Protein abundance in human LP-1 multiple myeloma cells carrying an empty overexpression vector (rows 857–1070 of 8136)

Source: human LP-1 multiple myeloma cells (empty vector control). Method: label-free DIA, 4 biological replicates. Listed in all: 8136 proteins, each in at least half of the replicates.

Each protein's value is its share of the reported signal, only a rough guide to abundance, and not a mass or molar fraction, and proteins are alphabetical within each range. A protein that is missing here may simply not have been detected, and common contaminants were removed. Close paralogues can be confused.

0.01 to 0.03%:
* ABCB6 – ATP-binding cassette sub-family B member 6
* ABCF1 – ATP-binding cassette sub-family F member 1
* ACADM – Medium-chain specific acyl-CoA dehydrogenase, mitochondrial
* ACOT13 – Acyl-coenzyme A thioesterase 13
* ACSL4 – Long-chain-fatty-acid--CoA ligase 4
* ACSS2 – Acetyl-coenzyme A synthetase, cytoplasmic
* ADH5 – Alcohol dehydrogenase class-3
* ADSS2 – Adenylosuccinate synthetase isozyme 2
* AGK – Acylglycerol kinase, mitochondrial
* AIFM1 – Apoptosis-inducing factor 1, mitochondrial
* AK3 – GTP:AMP phosphotransferase AK3, mitochondrial
* ALYREF – THO complex subunit 4
* ANKZF1 – tRNA endonuclease ANKZF1
* ANXA7 – Annexin A7
* AP2B1 – AP-2 complex subunit beta
* AP2M1 – AP-2 complex subunit mu
* AP2S1 – AP-2 complex subunit sigma
* APMAP – Adipocyte plasma membrane-associated protein
* ARHGAP1 – Rho GTPase-activating protein 1
* ARHGAP45 – Rho GTPase-activating protein 45
* ARHGEF1 – Rho guanine nucleotide exchange factor 1
* ASCC3 – Activating signal cointegrator 1 complex subunit 3
* ATP5ME – ATP synthase F(0) complex subunit e, mitochondrial
* ATP5MF-PTCD1 – ATP5MF-PTCD1 readthrough
* BCAP31 – B-cell receptor-associated protein 31
* BCAS2 – Pre-mRNA-splicing factor SPF27
* BTF3L4 – Transcription factor BTF3 homolog 4
* BUB1 – Mitotic checkpoint serine/threonine-protein kinase BUB1
* C4A – Complement C4-A
* CAND1 – Cullin-associated NEDD8-dissociated protein 1
* CAPNS1 – Calpain small subunit 1
* CASP1 – Caspase-1
* CAST – Calpastatin
* CBR3 – Carbonyl reductase [NADPH] 3
* CBS – Cystathionine beta-synthase
* CCAR2 – Cell cycle and apoptosis regulator protein 2
* CD81 – CD81 antigen
* CDC37 – Hsp90 co-chaperone Cdc37
* CHMP4B – Charged multivesicular body protein 4b
* CLNS1A – Methylosome subunit pICln
* CLTA – Clathrin light chain A
* CLTB – Clathrin light chain B
* COA4 – Cytochrome c oxidase assembly factor 4 homolog, mitochondrial
* COPA – Coatomer subunit alpha
* COPB1 – Coatomer subunit beta
* CPNE1 – Copine-1
* CPOX – Oxygen-dependent coproporphyrinogen-III oxidase, mitochondrial
* CPSF7 – Cleavage and polyadenylation specificity factor subunit 7
* CSDE1 – Cold shock domain-containing protein E1
* CSNK2A1 – Casein kinase II subunit alpha
* CSNK2A2 – Casein kinase II subunit alpha'
* CTSC – Dipeptidyl peptidase 1
* CTSD – Cathepsin D
* CYB5R3 – NADH-cytochrome b5 reductase 3
* DBNL – Drebrin-like protein
* DCAF8 – DDB1- and CUL4-associated factor 8
* DCTN2 – Dynactin subunit 2
* DDAH2 – Putative hydrolase DDAH2
* DDX18 – ATP-dependent RNA helicase DDX18
* DDX23 – Probable ATP-dependent RNA helicase DDX23
* DDX24 – ATP-dependent RNA helicase DDX24
* DLST – Dihydrolipoyllysine-residue succinyltransferase component of 2-oxoglutarate dehydrogenase complex, mitochondrial
* DNPH1 – 5-hydroxymethyl-dUMP N-hydrolase
* DYNLL1 – Dynein light chain 1, cytoplasmic
* EDC4 – Enhancer of mRNA-decapping protein 4
* EHD1 – EH domain-containing protein 1
* EIF1 – Eukaryotic translation initiation factor 1
* EIF3K – Eukaryotic translation initiation factor 3 subunit K
* EIF4E – Eukaryotic translation initiation factor 4E
* EIF4G2 – Eukaryotic translation initiation factor 4 gamma 2
* EIF4G3 – Eukaryotic translation initiation factor 4 gamma 3
* EIF5B – Eukaryotic translation initiation factor 5B
* ELOC – Elongin-C
* EMG1 – Ribosomal RNA small subunit methyltransferase NEP1
* FIP1L1 – Pre-mRNA 3'-end-processing factor FIP1
* FKBP3 – Peptidyl-prolyl cis-trans isomerase FKBP3
* GAA – Lysosomal alpha-glucosidase
* GATAD2B – Transcriptional repressor p66-beta
* GBE1 – 1,4-alpha-glucan-branching enzyme
* GBF1 – Golgi-specific brefeldin A-resistance guanine nucleotide exchange factor 1
* GCN1 – Stalled ribosome sensor GCN1
* GDI1 – Rab GDP dissociation inhibitor alpha
* GET3 – ATPase GET3
* GGA2 – ADP-ribosylation factor-binding protein GGA2
* GMFG – Glia maturation factor gamma
* GNAI2 – Guanine nucleotide-binding protein G(i) subunit alpha-2
* GNL3 – Guanine nucleotide-binding protein-like 3
* GRPEL1 – GrpE protein homolog 1, mitochondrial
* GSTP1 – Glutathione S-transferase P
* HMGB3 – High mobility group protein B3
* HMGN5 – High mobility group nucleosome-binding domain-containing protein 5
* HNRNPLL – Heterogeneous nuclear ribonucleoprotein L-like
* HPCAL1 – Hippocalcin-like protein 1
* IARS2 – Isoleucine--tRNA ligase, mitochondrial
* ICAM1 – Intercellular adhesion molecule 1
* IDH3A – Isocitrate dehydrogenase [NAD] subunit alpha, mitochondrial
* IGF2BP3 – Insulin-like growth factor 2 mRNA-binding protein 3
* IMPA1 – Inositol monophosphatase 1
* IPO4 – Importin-4
* ISOC1 – Isochorismatase domain-containing protein 1
* ITPA – Inosine triphosphate pyrophosphatase
* KDM1A – Lysine-specific histone demethylase 1A
* KIF5B – Kinesin-1 heavy chain
* LMAN2 – Vesicular integral-membrane protein VIP36
* LRRFIP2 – Leucine-rich repeat flightless-interacting protein 2
* LSM1 – U6 snRNA-associated Sm-like protein LSm1
* MACROD1 – ADP-ribose glycohydrolase MACROD1
* MAPK1 – Mitogen-activated protein kinase 1
* MON1A – Vacuolar fusion protein MON1 homolog A
* MRTO4 – mRNA turnover protein 4 homolog
* MTHFD2 – Bifunctional methylenetetrahydrofolate dehydrogenase/cyclohydrolase, mitochondrial
* MTPN – Myotrophin
* MYG1 – MYG1 exonuclease
* NAA15 – N-alpha-acetyltransferase 15, NatA auxiliary subunit
* NANS – N-acetylneuraminate-9-phosphate synthase
* NAPRT – Nicotinate phosphoribosyltransferase
* NBN – Nibrin
* NDUFA9 – NADH dehydrogenase [ubiquinone] 1 alpha subcomplex subunit 9, mitochondrial
* NHP2 – H/ACA ribonucleoprotein complex subunit 2
* NIT2 – Omega-amidase NIT2
* NOL11 – Nucleolar protein 11
* NPM3 – Nucleoplasmin-3
* NRAS – GTPase NRas
* NSFL1C – NSFL1 cofactor p47
* NUP107 – Nuclear pore complex protein Nup107
* NUP50 – Nuclear pore complex protein Nup50
* PAIP2 – Polyadenylate-binding protein-interacting protein 2
* PCNP – PEST proteolytic signal-containing nuclear protein
* PDCD6 – Programmed cell death protein 6
* PFAS – Phosphoribosylformylglycinamidine synthase
* PFDN5 – Prefoldin subunit 5
* PFDN6 – Prefoldin subunit 6
* PFKM – ATP-dependent 6-phosphofructokinase, muscle type
* PITPNB – Phosphatidylinositol transfer protein beta isoform
* PLEC – Plectin
* PLPBP – Pyridoxal phosphate homeostasis protein
* POLR2E – DNA-directed RNA polymerases I, II, and III subunit RPABC1
* PPAT – Amidophosphoribosyltransferase
* PPIH – Peptidyl-prolyl cis-trans isomerase H
* PPP1R14B – Protein phosphatase 1 regulatory subunit 14B
* PREP – Prolyl endopeptidase
* PRIMPOL – DNA-directed primase/polymerase protein
* PRPF6 – Pre-mRNA-processing factor 6
* PRPSAP2 – Phosphoribosyl pyrophosphate synthase-associated protein 2
* PSAT1 – Phosphoserine aminotransferase
* PSMD3 – 26S proteasome non-ATPase regulatory subunit 3
* PSMD7 – 26S proteasome non-ATPase regulatory subunit 7
* PSMD8 – 26S proteasome non-ATPase regulatory subunit 8
* PSPH – Phosphoserine phosphatase
* QARS1 – Glutamine--tRNA ligase
* RAB33B – Ras-related protein Rab-33B
* RAB3GAP2 – Rab3 GTPase-activating protein non-catalytic subunit
* RAB7A – Ras-related protein Rab-7a
* RAD23B – UV excision repair protein RAD23 homolog B
* RANBP2 – E3 SUMO-protein ligase RanBP2
* RAP1B – Ras-related protein Rap-1b
* RBM17 – Splicing factor 45
* RBM4 – RNA-binding protein 4
* RCSD1 – CapZ-interacting protein
* REXO2 – Oligoribonuclease, mitochondrial
* RO60 – RNA-binding protein RO60
* RPGRIP1L – Protein fantom
* RPN2 – Dolichyl-diphosphooligosaccharide--protein glycosyltransferase subunit 2
* RPRD1B – Regulation of nuclear pre-mRNA domain-containing protein 1B
* SAR1A – Small COPII coat GTPase SAR1A
* SCRIB – Protein scribble homolog
* SDF2L1 – Stromal cell-derived factor 2-like protein 1
* SEC22B – Vesicle-trafficking protein SEC22b
* SEC31A – Protein transport protein Sec31A
* SERPINH1 – Serpin H1
* SF3B5 – Splicing factor 3B subunit 5
* SF3B6 – Splicing factor 3B subunit 6
* SLC1A5 – Neutral amino acid transporter B(0)
* SMAP2 – Stromal membrane-associated protein 2
* SMC1A – Structural maintenance of chromosomes protein 1A
* SMN1 – Survival motor neuron protein
* SNRNP200 – U5 small nuclear ribonucleoprotein 200 kDa helicase
* SNRNP40 – U5 small nuclear ribonucleoprotein 40 kDa protein
* SPARC – SPARC
* SRPRA – Signal recognition particle receptor subunit alpha
* STK4 – Serine/threonine-protein kinase 4
* STRBP – Spermatid perinuclear RNA-binding protein
* STT3A – Dolichyl-diphosphooligosaccharide--protein glycosyltransferase subunit STT3A
* STXBP3 – Syntaxin-binding protein 3
* SURF4 – Surfeit locus protein 4
* SYNGR2 – Synaptogyrin-2
* TBCB – Tubulin-folding cofactor B
* TCERG1 – Transcription elongation regulator 1
* TCOF1 – Treacle protein
* TMED10 – Transmembrane emp24 domain-containing protein 10
* TMED4 – Transmembrane emp24 domain-containing protein 4
* TMED9 – Transmembrane emp24 domain-containing protein 9
* TNPO1 – Transportin-1
* TOP2B – DNA topoisomerase 2-beta
* TRA2B – Transformer-2 protein homolog beta
* TRIP13 – Pachytene checkpoint protein 2 homolog
* TRMT112 – Multifunctional methyltransferase subunit TRM112-like protein
* UBAP2L – Ubiquitin-associated protein 2-like
* UBE2L3 – Ubiquitin-conjugating enzyme E2 L3
* UFC1 – Ubiquitin-fold modifier-conjugating enzyme 1
* UFD1 – Ubiquitin recognition factor in ER-associated degradation protein 1
* UPF1 – Regulator of nonsense transcripts 1
* UQCRC1 – Cytochrome b-c1 complex subunit 1, mitochondrial
* UQCRFS1 – Cytochrome b-c1 complex subunit Rieske, mitochondrial
* USP7 – Ubiquitin carboxyl-terminal hydrolase 7
* VASP – Vasodilator-stimulated phosphoprotein
* VBP1 – Prefoldin subunit 3
* VCPIP1 – Deubiquitinating protein VCPIP1
* VDAC3 – Non-selective voltage-gated ion channel VDAC3
* VPS4B – Vacuolar protein sorting-associated protein 4B
* XPO5 – Exportin-5
* XRN1 – 5'-3' exoribonuclease 1
* ZNF207 – BUB3-interacting and GLEBS motif-containing protein ZNF207
* ZNF706 – Zinc finger protein 706